## 1,3-Dimethyluric acid

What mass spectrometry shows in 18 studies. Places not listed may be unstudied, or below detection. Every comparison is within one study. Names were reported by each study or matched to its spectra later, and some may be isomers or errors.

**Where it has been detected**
blood plasma (Homo sapiens): 9 studies
urine (Homo sapiens): 4 studies
blood serum (Homo sapiens): 3 studies
feces (Homo sapiens): 2 studies
kidney (Rattus norvegicus): 1 study
feces (microbial community with Homo sapiens): 1 study

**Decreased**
urine of healthy omnivorous adult women; 4-day vegetarian diet vs habitual omnivorous diet: 12x (n=35)